== Ras-related GTP-binding protein (Rragc) in Rattus norvegicus ==

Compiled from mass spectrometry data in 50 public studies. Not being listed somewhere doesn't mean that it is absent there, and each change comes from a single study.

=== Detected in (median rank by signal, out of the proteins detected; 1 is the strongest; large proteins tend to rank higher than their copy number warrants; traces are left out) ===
• NR8383 cells — no. 710 of 6000 (1 study)
• oligodendrocyte precursor cells — no. 760 of 3400 (1 study)
• neurointermediate lobe of pituitary — no. 1200 of 7400 (2 studies, 1100 to 1300)
• kidney tubules — no. 1700 of 5900 (1 study)
• Sertoli cells — no. 1500 of 4400 (1 study)
• thymus — no. 1600 of 3800 (1 study)
• cardiomyocyte-neuron co-culture — no. 1300 of 2500 (1 study)
• glomerulus — no. 2100 of 6200 (1 study)
• R28 cells — no. 1800 of 4200 (1 study)
• kidney — no. 2600 of 7300 (3 studies, 1600 to 3000)
• heart left ventricle — no. 1800 of 3600 (2 studies, 1600 to 2100)
• heart — no. 2100 of 4600 (5 studies, 1800 to 2800)
• medial amygdala — no. 2100 of 4500 (1 study)
• bone marrow mesenchymal stromal cells — no. 2600 of 7300 (1 study)
• cultured neuronal cells — no. 2500 of 6300 (1 study)
• INS-1E cells — no. 3200 of 10000 (1 study)
• spermatocytes — no. 2200 of 4300 (1 study)
• cerebellar white matter — no. 2400 of 4900 (1 study)
• cardiomyocytes — no. 2500 of 5500 (1 study)
• frontal cortex — no. 2600 of 5800 (2 studies, 2400 to 2800)
• trigeminal ganglion — no. 2400 of 4800 (1 study)
• prostate — no. 2200 of 3900 (1 study)
• hippocampus — no. 2700 of 5200 (6 studies, 1900 to 3300)
• right atrium — no. 2800 of 5700 (1 study)
• cortical neurons — no. 2200 of 3300 (2 studies, 1400 to 3000)
• submandibular gland — no. 2600 of 4700 (1 study)
• left ventricle — no. 2800 of 5400 (1 study)
• cerebellum molecular layer — no. 2800 of 5100 (1 study)
• spinal cord — no. 3200 of 6700 (2 studies)
• left atrium — no. 3000 of 5600 (1 study)
• spermatids — no. 2600 of 4200 (1 study)
• medial prefrontal cortex — no. 2700 of 4500 (1 study)
• right ventricle — no. 2900 of 5300 (1 study)
• liver — no. 2700 of 4600 (3 studies, 1800 to 2900)
• astrocytes — no. 2500 of 3700 (1 study)
• cerebral cortex — no. 2700 of 3900 (1 study)
• atrial cardiomyocytes — no. 3000 of 4400 (1 study)
• INS-1 cells — no. 3100 of 4600 (1 study)
• nucleus accumbens — no. 3100 of 4600 (1 study)
• heart primordium — no. 3900 of 7200 (1 study)
• primitive heart tube — no. 4300 of 7100 (1 study)

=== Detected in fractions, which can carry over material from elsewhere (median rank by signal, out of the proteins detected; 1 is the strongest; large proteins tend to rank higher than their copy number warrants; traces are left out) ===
• INS-1E cells, nucleus — no. 1800 of 9300 (1 study)

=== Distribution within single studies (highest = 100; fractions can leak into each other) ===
• fractions of INS-1E cells: nucleus 100, cytoplasm 45, whole 36, membranes 30

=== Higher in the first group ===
• 3 days of differentiation vs undifferentiated myoblasts — membrane-enriched fraction of rat L6 myoblast cell line differentiated into myotubes — 1.4× (n=3)
• 7-day myotubes vs undifferentiated myoblasts — membrane-enriched fraction of rat L6 myoblast cell line differentiated into myotubes — 1.9× (n=3)
• Torin1 vs untreated, Fam134a knockout — rat RCS chondrosarcoma cells — 1.9× (n=4)

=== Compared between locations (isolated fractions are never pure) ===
• nucleus vs total lysate — Rattus norvegicus INS-1E cells — 2.6× higher (n=3)

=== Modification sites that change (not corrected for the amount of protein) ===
• S15 phosphorylation (Q0D2L6): aripiprazole vs untreated — differentiated rat L6 myotubes — 3.2× lower (n=4)
• S381 phosphorylation (Q0D2L6): DNP vs untreated — differentiated rat L6 myotubes — 7.2× higher (n=4)
• S381 phosphorylation (Q0D2L6): aripiprazole vs untreated — differentiated rat L6 myotubes — 13× higher (n=4)
• S381 phosphorylation (Q0D2L6): AICAR and A-769662 vs untreated — differentiated rat L6 myotubes — 7× higher (n=3)
• S381 phosphorylation (Q0D2L6): hyperosmotic stress vs untreated — differentiated rat L6 myotubes — 14× higher (n=3)
• S384 phosphorylation (Q0D2L6): DNP vs untreated — differentiated rat L6 myotubes — 7.1× higher (n=4)
• S384 phosphorylation (Q0D2L6): aripiprazole vs untreated — differentiated rat L6 myotubes — 7.1× higher (n=4)
• S384 phosphorylation (Q0D2L6): AICAR and A-769662 vs untreated — differentiated rat L6 myotubes — 3.9× higher (n=3)
• S384 phosphorylation (Q0D2L6): hyperosmotic stress vs untreated — differentiated rat L6 myotubes — 3.3× higher (n=3)